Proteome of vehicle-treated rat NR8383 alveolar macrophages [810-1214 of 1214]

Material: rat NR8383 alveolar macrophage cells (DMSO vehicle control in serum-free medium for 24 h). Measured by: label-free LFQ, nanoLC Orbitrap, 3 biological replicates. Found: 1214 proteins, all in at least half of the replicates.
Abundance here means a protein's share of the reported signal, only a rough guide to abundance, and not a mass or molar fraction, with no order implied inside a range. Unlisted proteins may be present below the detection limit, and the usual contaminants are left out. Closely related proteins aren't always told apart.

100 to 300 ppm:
- Araf (Serine/threonine-protein kinase A-Raf)
- Atp1b3 (Sodium/potassium-transporting ATPase subunit beta-3)
- Atp2b1 (Plasma membrane calcium-transporting ATPase 1)
- Cisd1 (CDGSH iron-sulfur domain-containing protein 1)
- Cog7 (Conserved oligomeric Golgi complex subunit 7)
- Dcxr (L-xylulose reductase)
- Eif2b4 (Translation initiation factor eIF2B subunit delta)
- Faf2 (FAS-associated factor 2)
- Gak (Cyclin-G-associated kinase)
- Gfm1 (Elongation factor G, mitochondrial)
- Glmp (Glycosylated lysosomal membrane protein)
- Gnai3 (Guanine nucleotide-binding protein G(i) subunit alpha-3)
- Gpx4 (Phospholipid hydroperoxide glutathione peroxidase)
- Hmox2 (Heme oxygenase 2)
- Itpr2 (Inositol 1,4,5-trisphosphate-gated calcium channel ITPR2)
- Man2a1 (Alpha-mannosidase 2)
- Mcrip1 (Mapk-regulated corepressor-interacting protein 1)
- Mif (Macrophage migration inhibitory factor)
- Mtdh (Protein LYRIC)
- Myh10 (Myosin-10)
- Npm1 (Nucleophosmin)
- Nsdhl (Sterol-4-alpha-carboxylate 3-dehydrogenase, decarboxylating)
- Nudt21 (Cleavage and polyadenylation specificity factor subunit 5)
- Nup93 (Nuclear pore complex protein Nup93)
- Opa1 (Dynamin-like GTPase OPA1, mitochondrial)
- Picalm (Phosphatidylinositol-binding clathrin assembly protein)
- Psma2 (Proteasome subunit alpha type-2)
- Purb (Transcriptional regulator protein Pur-beta)
- Rab1A (Ras-related protein Rab-1A)
- Rpl19 (Large ribosomal subunit protein eL19)
- Sccpdh (Saccharopine dehydrogenase-like oxidoreductase)
- Snapin (SNARE-associated protein Snapin)
- Snx3 (Sorting nexin-3)
- Stmn1 (Stathmin)
- Stx8 (Syntaxin-8)
- Washc2 (WASH complex subunit 2)
- Yif1b (Protein YIF1B)
- Ykt6 (Synaptobrevin homolog YKT6)
- Ywhaq (14-3-3 protein theta)

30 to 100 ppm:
- Aacs (Acetoacetyl-CoA synthetase)
- Abcd3 (ATP-binding cassette sub-family D member 3)
- Abcf3 (ATP-binding cassette sub-family F member 3)
- Abhd12 (Lysophosphatidylserine lipase ABHD12)
- Abhd5 (1-acylglycerol-3-phosphate O-acyltransferase ABHD5)
- Abi1 (Abl interactor 1)
- Acap2 (Arf-GAP with coiled-coil, ANK repeat and PH domain-containing protein 2)
- Acot8 (Acyl-coenzyme A thioesterase 8)
- Acox1 (Peroxisomal acyl-coenzyme A oxidase 1)
- Acsl3 (Fatty acid CoA ligase Acsl3)
- Acsl4 (Long-chain-fatty-acid--CoA ligase 4)
- Acy1a/Acy1b (Aminoacylase-1A)
- Adam17 (Disintegrin and metalloproteinase domain-containing protein 17)
- Adprh (ADP-ribosylhydrolase ARH1)
- Adrm1 (Proteasomal ubiquitin receptor ADRM1)
- Ago2 (Protein argonaute-2)
- Agpat4 (1-acyl-sn-glycerol-3-phosphate acyltransferase delta)
- Agps (Alkyldihydroxyacetonephosphate synthase, peroxisomal)
- Aip (AH receptor-interacting protein)
- Akap13 (A-kinase anchor protein 13)
- Ampd3 (AMP deaminase 3)
- Anp32a (Acidic leucine-rich nuclear phosphoprotein 32 family member A)
- Arf6 (ADP-ribosylation factor 6)
- Arfgef1 (Brefeldin A-inhibited guanine nucleotide-exchange protein 1)
- Arfgef2 (Brefeldin A-inhibited guanine nucleotide-exchange protein 2)
- Arhgap27 (Rho GTPase-activating protein 27)
- Arhgef6 (Rho guanine nucleotide exchange factor 6)
- Arl1 (ADP-ribosylation factor-like protein 1)
- Arl11 (ADP-ribosylation factor-like protein 11)
- Arl3 (ADP-ribosylation factor-like protein 3)
- Arrb1 (Beta-arrestin-1)
- Ascc3 (Activating signal cointegrator 1 complex subunit 3)
- Atad1 (Outer mitochondrial transmembrane helix translocase)
- Atp6ap2 (Renin receptor)
- Auh (Methylglutaconyl-CoA hydratase, mitochondrial)
- Aup1 (Lipid droplet-regulating VLDL assembly factor AUP1)
- B2m (Beta-2-microglobulin)
- Babam2 (BRISC and BRCA1-A complex member 2)
- Bckdk (Branched-chain alpha-ketoacid dehydrogenase kinase)
- Bcl2l1 (Bcl-2-like protein 1)
- C1qbp (Complement component 1 Q subcomponent-binding protein, mitochondrial)
- Camk1 (Calcium/calmodulin-dependent protein kinase type 1)
- Cast (Calpastatin)
- Cc2d1b (Coiled-coil and C2 domain-containing protein 1B)
- Ccdc93 (Coiled-coil domain-containing protein 93)
- Cd2ap (CD2-associated protein)
- Cd59 (CD59 glycoprotein)
- Cdc37 (Hsp90 co-chaperone Cdc37)
- Cdc5l (Cell division cycle 5-like protein)
- Cdipt (CDP-diacylglycerol--inositol 3-phosphatidyltransferase)
- Cdk4 (Cyclin-dependent kinase 4)
- Clcn7 (H(+)/Cl(-) exchange transporter 7)
- Clpb (Mitochondrial disaggregase)
- Cnp (2',3'-cyclic-nucleotide 3'-phosphodiesterase)
- Cops2 (COP9 signalosome complex subunit 2)
- Cops3 (COP9 signalosome complex subunit 3)
- Cops4 (COP9 signalosome complex subunit 4)
- Cops8 (COP9 signalosome complex subunit 8)
- Cpne1 (Copine-1)
- Cpox (Oxygen-dependent coproporphyrinogen-III oxidase, mitochondrial)
- Cpt2 (Carnitine O-palmitoyltransferase 2, mitochondrial)
- Crkl (Crk-like protein)
- Csde1 (Cold shock domain-containing protein E1)
- Csk (Tyrosine-protein kinase CSK)
- Cul3 (Cullin-3)
- Cyth1/Cyth3/Cyth2 (Cytohesin-1)
- Dbnl (Drebrin-like protein)
- Dcaf8 (DDB1- and CUL4-associated factor 8)
- Dcps (m7GpppX diphosphatase)
- Dctn4 (Dynactin subunit 4)
- Ddx21 (Nucleolar RNA helicase 2)
- Dnajc2 (DnaJ homolog subfamily C member 2)
- Dohh (Deoxyhypusine hydroxylase)
- Dync1li1 (Cytoplasmic dynein 1 light intermediate chain 1)
- Echs1 (Enoyl-CoA hydratase, mitochondrial)
- Eci1 (Enoyl-CoA delta isomerase 1, mitochondrial)
- Eif3i (Eukaryotic translation initiation factor 3 subunit I)
- Eif3j (Eukaryotic translation initiation factor 3 subunit J)
- Eif4e (Eukaryotic translation initiation factor 4E)
- Eif5 (Eukaryotic translation initiation factor 5)
- Elac2 (Zinc phosphodiesterase ELAC protein 2)
- Elavl1 (ELAV-like protein 1)
- Emb (Embigin)
- Emc3 (ER membrane protein complex subunit 3)
- Emc8 (ER membrane protein complex subunit 8)
- Eogt (EGF domain-specific O-linked N-acetylglucosamine transferase)
- Erc1 (ELKS/Rab6-interacting/CAST family member 1)
- Exoc2 (Exocyst complex component 2)
- Exoc4 (Exocyst complex component 4)
- Exoc5 (Exocyst complex component 5)
- Ezr (Ezrin)
- Faf1 (FAS-associated factor 1)
- Fcgr2 (Low affinity immunoglobulin gamma Fc region receptor II)
- Fdps (Farnesyl pyrophosphate synthase)
- Fen1 (Flap endonuclease 1)
- Fgr (Tyrosine-protein kinase Fgr)
- Flot2 (Flotillin-2)
- Fnta (Protein farnesyltransferase/geranylgeranyltransferase type-1 subunit alpha)
- Frmd8 (FERM domain-containing protein 8)
- Fuca1 (Tissue alpha-L-fucosidase)
- Gab2 (GRB2-associated-binding protein 2)
- Galk2 (N-acetylgalactosamine kinase)
- Gbp2 (Guanylate-binding protein 2)
- Gch1 (GTP cyclohydrolase 1)
- Gde1 (Glycerophosphodiester phosphodiesterase 1)
- Gls (Glutaminase kidney isoform, mitochondrial)
- Gnl1 (Guanine nucleotide-binding protein-like 1)
- Golga2 (Golgin subfamily A member 2)
- Golga4 (Golgin subfamily A member 4)
- Golga5 (Golgin subfamily A member 5)
- Gps1 (COP9 signalosome complex subunit 1)
- Grb2 (Growth factor receptor-bound protein 2)
- Gsta3 (Glutathione S-transferase alpha-3)
- Gstt2 (Glutathione S-transferase theta-2)
- H1-5 (Histone H1.5)
- Hax1 (HCLS1-associated protein X-1)
- Hexb (Beta-hexosaminidase subunit beta)
- Hibadh (3-hydroxyisobutyrate dehydrogenase, mitochondrial)
- Hmgcl (Hydroxymethylglutaryl-CoA lyase, mitochondrial)
- Hnrnpd (Heterogeneous nuclear ribonucleoprotein D0)
- Hspbp1 (Hsp70-binding protein 1)
- Ide (Insulin-degrading enzyme)
- Ilf2 (Interleukin enhancer-binding factor 2)
- Ilf3 (Interleukin enhancer-binding factor 3)
- Inppl1 (Phosphatidylinositol 3,4,5-trisphosphate 5-phosphatase 2)
- Ist1 (IST1 homolog)
- Jmjd6 (Bifunctional arginine demethylase and lysyl-hydroxylase JMJD6)
- Kif1b (Kinesin-like protein KIF1B)
- Kif2a (Kinesin-like protein KIF2A)
- Kpna1/Kpna5 (Importin subunit alpha-5)
- Lamtor1 (Ragulator complex protein LAMTOR1)
- Lcmt1 (Leucine carboxyl methyltransferase 1)
- Lgmn (Legumain)
- Lipa (Lysosomal acid lipase/cholesteryl ester hydrolase)
- Lpcat1 (Lysophosphatidylcholine acyltransferase 1)
- Lpcat2 (Lysophosphatidylcholine acyltransferase 2)
- Lpp (Lipoma-preferred partner homolog)
- Lxn (Latexin)
- Lypla2 (Acyl-protein thioesterase 2)
- Man2c1 (Alpha-mannosidase 2C1)
- Map1a (Microtubule-associated protein 1A)
- Mapk14 (Mitogen-activated protein kinase 14)
- Marcks (Myristoylated alanine-rich C-kinase substrate)
- Matr3 (Matrin-3)
- Mccc1 (Methylcrotonoyl-CoA carboxylase subunit alpha, mitochondrial)
- Micall2 (MICAL-like protein 2)
- Mitf (Microphthalmia-associated transcription factor)
- Mmp9 (Matrix metalloproteinase-9)
- Mob1a (MOB kinase activator 1A)
- Mrpl10 (Large ribosomal subunit protein uL10m)
- Mrpl17 (Large ribosomal subunit protein bL17m)
- Mrpl23 (Large ribosomal subunit protein uL23m)
- Mrpl37 (Large ribosomal subunit protein mL37)
- Mrpl38 (Large ribosomal subunit protein mL38)
- Mthfd1 (C-1-tetrahydrofolate synthase, cytoplasmic)
- Mvd (Diphosphomevalonate decarboxylase)
- Myo1e (Unconventional myosin-Ie)
- Nae1 (NEDD8-activating enzyme E1 regulatory subunit)
- Napa (Alpha-soluble NSF attachment protein)
- Nat1 (Arylamine N-acetyltransferase 1)
- Naxd (ATP-dependent (S)-NAD(P)H-hydrate dehydratase)
- Ncbp1 (Nuclear cap-binding protein subunit 1)
- Ncdn (Neurochondrin)
- Ncf1 (Neutrophil cytosolic factor 1)
- Ncln (BOS complex subunit NCLN)
- Ncstn (Nicastrin)
- Ndrg1 (Protein NDRG1)
- Ndufa9 (NADH dehydrogenase [ubiquinone] 1 alpha subcomplex subunit 9, mitochondrial)
- Ndufb1 (NADH dehydrogenase [ubiquinone] 1 beta subcomplex subunit 1)
- Ndufs1 (NADH-ubiquinone oxidoreductase 75 kDa subunit, mitochondrial)
- Ndufs2 (NADH dehydrogenase [ubiquinone] iron-sulfur protein 2, mitochondrial)
- Neu1 (Sialidase-1)
- Nisch (Nischarin)
- Nlrp3 (NACHT, LRR and PYD domains-containing protein 3)
- Nme2 (Nucleoside diphosphate kinase B)
- Nqo1 (NAD(P)H dehydrogenase [quinone] 1)
- Nrdc (Nardilysin)
- Nrp2 (Neuropilin-2)
- Nudc (Nuclear migration protein nudC)
- Nudt19 (Acyl-coenzyme A diphosphatase NUDT19)
- Nup155 (Nuclear pore complex protein Nup155)
- Nup35 (Nucleoporin NUP35)
- Nutf2 (Nuclear transport factor 2)
- Oas1a (2'-5'-oligoadenylate synthase 1A)
- Ociad1 (OCIA domain-containing protein 1)
- Ogt (UDP-N-acetylglucosamine--peptide N-acetylglucosaminyltransferase 110 kDa subunit)
- Pak1 (Serine/threonine-protein kinase PAK 1)
- Parp1 (Poly [ADP-ribose] polymerase 1)
- Pcmt1 (Protein-L-isoaspartate(D-aspartate) O-methyltransferase)
- Pdap1 (28 kDa heat- and acid-stable phosphoprotein)
- Pdcl3 (Phosducin-like protein 3)
- Pde12 (2',5'-phosphodiesterase 12)
- Pds5b (Sister chromatid cohesion protein PDS5 homolog B)
- Pecr (Peroxisomal trans-2-enoyl-CoA reductase)
- Pelp1 (Proline-, glutamic acid- and leucine-rich protein 1)
- Pi4ka (Phosphatidylinositol 4-kinase alpha)
- Pigs (GPI-anchor transamidase component PIGS)
- Pik3r4 (Phosphoinositide 3-kinase regulatory subunit 4)
- Pitpnm1 (Membrane-associated phosphatidylinositol transfer protein 1)
- Pla2g4a (Cytosolic phospholipase A2)
- Plcb2 (1-phosphatidylinositol 4,5-bisphosphate phosphodiesterase beta-2)
- Plod1 (Procollagen-lysine,2-oxoglutarate 5-dioxygenase 1)
- Plrg1 (Pleiotropic regulator 1)
- Pmpcb (Mitochondrial-processing peptidase subunit beta)
- Pnpo (Pyridoxine-5'-phosphate oxidase)
- Ppm1a (Protein phosphatase 1A)
- Ppp4r1 (Serine/threonine-protein phosphatase 4 regulatory subunit 1)
- Prkacb (cAMP-dependent protein kinase catalytic subunit beta)
- Prkar1a (cAMP-dependent protein kinase type I-alpha regulatory subunit)
- Prpsap1 (Phosphoribosyl pyrophosphate synthase-associated protein 1)
- Prune1 (Exopolyphosphatase PRUNE1)
- Psmf1 (Proteasome inhibitor PI31 subunit)
- Ptgs1 (Prostaglandin G/H synthase 1)
- Ptk2b (Protein-tyrosine kinase 2-beta)
- Ptpmt1 (Phosphatidylglycerophosphatase and protein-tyrosine phosphatase 1)
- Ptpn11 (Tyrosine-protein phosphatase non-receptor type 11)
- Rab11fip1 (Rab11 family-interacting protein 1)
- Rab3gap2 (Rab3 GTPase-activating protein non-catalytic subunit)
- Rab8b (Ras-related protein Rab-8B)
- Rabggta (Geranylgeranyl transferase type-2 subunit alpha)
- Rae1 (mRNA export factor)
- Rala (Ras-related protein Ral-A)
- Rbm42 (RNA-binding protein 42)
- Ric8a (Chaperone Ric-8A)
- Rnmt (mRNA cap guanine-N(7) methyltransferase)
- Rnps1 (RNA-binding protein with serine-rich domain 1)
- Rock2 (Rho-associated protein kinase 2)
- Rpl32 (Large ribosomal subunit protein eL32)
- Rpl9 (Large ribosomal subunit protein uL6)
- Rplp1 (Large ribosomal subunit protein P1)
- Rps2 (Small ribosomal subunit protein uS5)
- Rraga/RragB (Ras-related GTP-binding protein A)
- Rras (Ras-related protein R-Ras)
- Sae1 (SUMO-activating enzyme subunit 1)
- Safb (Scaffold attachment factor B1)
- Sar1b (Small COPII coat GTPase SAR1B)
- Sart1 (U4/U6.U5 tri-snRNP-associated protein 1)
- Scfd1 (Sec1 family domain-containing protein 1)
- Sdcbp (Syntenin-1)
- Sdhb (Succinate dehydrogenase [ubiquinone] iron-sulfur subunit, mitochondrial)
- Serbp1 (SERPINE1 mRNA-binding protein 1)
- Serpinb2 (Plasminogen activator inhibitor 2 type A)
- Sh3glb1 (Endophilin-B1)
- Shc1 (SHC-transforming protein 1)
- Slc12a9 (Solute carrier family 12 member 9)
- Slc25a20 (Mitochondrial carnitine/acylcarnitine carrier protein)
- Slc44a1 (Choline transporter-like protein 1)
- Slc7a2 (Cationic amino acid transporter 2)
- Slc7a7 (Y+L amino acid transporter 1)
- Slfn13 (Schlafen family member 13)
- Smarca4 (SWI/SNF-related matrix-associated actin-dependent regulator of chromatin subfamily A member 4)
- Smarcd2 (SWI/SNF-related matrix-associated actin-dependent regulator of chromatin subfamily D member 2)
- Smc3 (Structural maintenance of chromosomes protein 3)
- Snap23 (Synaptosomal-associated protein 23)
- Snx17 (Sorting nexin-17)
- Snx27 (Sorting nexin-27)
- Soat1 (Sterol O-acyltransferase 1)
- Srgap2 (SLIT-ROBO Rho GTPase-activating protein 2)
- Stambp (STAM-binding protein)
- Stat5b (Signal transducer and activator of transcription 5B)
- Stx5 (Syntaxin-5)
- Sugt1 (Protein SGT1 homolog)
- Supv3l1 (ATP-dependent RNA helicase SUPV3L1, mitochondrial)
- Synj1 (Synaptojanin-1)
- Tap1 (Antigen peptide transporter 1)
- Tars2 (Threonine--tRNA ligase, mitochondrial)
- Tbrg4 (FAST kinase domain-containing protein 4)
- Tcea1 (Transcription elongation factor A protein 1)
- Tecr (Very-long-chain enoyl-CoA reductase)
- Timm44 (Mitochondrial import inner membrane translocase subunit TIM44)
- Tkfc (Triokinase/FMN cyclase)
- Tm9sf4 (Transmembrane 9 superfamily member 4)
- Tmed9 (Transmembrane emp24 domain-containing protein 9)
- Tmem109 (Voltage-gated monoatomic cation channel TMEM109)
- Tmem33 (Transmembrane protein 33)
- Tomm22 (Mitochondrial import receptor subunit TOM22 homolog)
- Tomm40 (Mitochondrial import receptor subunit TOM40 homolog)
- Tpmt (Thiopurine S-methyltransferase)
- Tpr (Nucleoprotein TPR)
- Trafd1 (TRAF-type zinc finger domain-containing protein 1)
- Trip12 (E3 ubiquitin-protein ligase TRIP12)
- Tsnax (Translin-associated protein X)
- Ube4a (Ubiquitin conjugation factor E4 A)
- Ugt1a6 (UDP-glucuronosyltransferase 1A6)
- Uqcrfs1 (Cytochrome b-c1 complex subunit Rieske, mitochondrial)
- Urod (Uroporphyrinogen decarboxylase)
- Usp10 (Ubiquitin carboxyl-terminal hydrolase 10)
- Usp4 (Ubiquitin carboxyl-terminal hydrolase 4)
- Usp7 (Ubiquitin carboxyl-terminal hydrolase 7)
- Vcpip1 (Deubiquitinating protein VCPIP1)
- Vmp1 (Vacuole membrane protein 1)
- Vps33a (Vacuolar protein sorting-associated protein 33A)
- Vps33b (Vacuolar protein sorting-associated protein 33B)
- Vps36 (Vacuolar protein-sorting-associated protein 36)
- Vps45 (Vacuolar protein sorting-associated protein 45)
- Wdr18 (WD repeat-containing protein 18)
- Wdr7 (WD repeat-containing protein 7)
- Wdr77 (Methylosome protein WDR77)
- Ybx3 (Y-box-binding protein 3)
- Zc3hav1 (Zinc finger CCCH-type antiviral protein 1)

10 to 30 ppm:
- Adar (Double-stranded RNA-specific adenosine deaminase)
- Akr7a3 (Aldo-keto reductase family 7 member A3)
- Amacr (Alpha-methylacyl-CoA racemase)
- Arfgap2 (ADP-ribosylation factor GTPase-activating protein 2)
- Arhgef7 (Rho guanine nucleotide exchange factor 7)
- Armc10 (Armadillo repeat-containing protein 10)
- Atg5 (Autophagy protein 5)
- Brox (BRO1 domain-containing protein BROX)
- Bud31 (Protein BUD31 homolog)
- Ca5b (Carbonic anhydrase 5B, mitochondrial)
- Ccn3 (CCN family member 3)
- Cdc42 (Cell division control protein 42 homolog)
- Cdk5 (Cyclin-dependent kinase 5)
- Daglb (Diacylglycerol lipase-beta)
- Des (Desmin)
- Dkc1 (H/ACA ribonucleoprotein complex subunit DKC1)
- Ecsit (Evolutionarily conserved signaling intermediate in Toll pathway, mitochondrial)
- Eif2b2 (Translation initiation factor eIF2B subunit beta)
- Eif3h (Eukaryotic translation initiation factor 3 subunit H)
- Eloc (Elongin-C)
- Ephx2 (Bifunctional epoxide hydrolase 2)
- Fbxo30 (F-box only protein 30)
- Fbxo7 (F-box only protein 7)
- Fdxr (NADPH:adrenodoxin oxidoreductase, mitochondrial)
- Gne (Bifunctional UDP-N-acetylglucosamine 2-epimerase/N-acetylmannosamine kinase)
- Gripap1 (GRIP1-associated protein 1)
- Gsk3a (Glycogen synthase kinase-3 alpha)
- Gtf2f1 (General transcription factor IIF subunit 1)
- Macroh2a1 (Core histone macro-H2A.1)
- Mff (Mitochondrial fission factor)
- Mfge8 (Lactadherin)
- Mrpl11 (Large ribosomal subunit protein uL11m)
- Myd88 (Myeloid differentiation primary response protein MyD88)
- Nadsyn1 (Glutamine-dependent NAD(+) synthetase)
- Nap1l4 (Nucleosome assembly protein 1-like 4)
- Nubp2 (Cytosolic Fe-S cluster assembly factor NUBP2)
- Ogfr (Opioid growth factor receptor)
- Ola1 (Obg-like ATPase 1)
- P4ha1 (Prolyl 4-hydroxylase subunit alpha-1)
- Pafah2 (Platelet-activating factor acetylhydrolase 2, cytoplasmic)
- Pde4d (3',5'-cyclic-AMP phosphodiesterase 4D)
- Pdp2 ([Pyruvate dehydrogenase [acetyl-transferring]]-phosphatase 2, mitochondrial)
- Pds5a (Sister chromatid cohesion protein PDS5 homolog A)
- Ppp4c (Serine/threonine-protein phosphatase 4 catalytic subunit)
- Psen1 (Presenilin-1)
- Q6AY72 (UPF0449 protein C19orf25 homolog)
- Rab31 (Ras-related protein Rab-31)
- Rab8a (Ras-related protein Rab-8A)
- Sh3bp1 (SH3 domain-binding protein 1)
- Sh3glb2 (Endophilin-B2)
- Shtn1 (Shootin-1)
- Skic8 (Superkiller complex protein 8)
- Stim1 (Stromal interaction molecule 1)
- Stk3 (Serine/threonine-protein kinase 3)
- Tap2 (Antigen peptide transporter 2)
- Tomm70 (Mitochondrial import receptor subunit TOM70)
- Tor2a (Torsin-2A)
- Tpd52l2 (Tumor protein D54)
- Vkorc1l1 (Vitamin K epoxide reductase complex subunit 1-like protein 1)
- Ylpm1 (YLP motif-containing protein 1)
- Yrdc (Threonylcarbamoyl-AMP synthase)

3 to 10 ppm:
- Gdap2 (Ganglioside-induced differentiation-associated-protein 2)
- Mrps7 (Small ribosomal subunit protein uS7m)
- Mx1 (Interferon-induced GTP-binding protein Mx1)
- Sdc4 (Syndecan-4)
- Srp54 (Signal recognition particle subunit SRP54)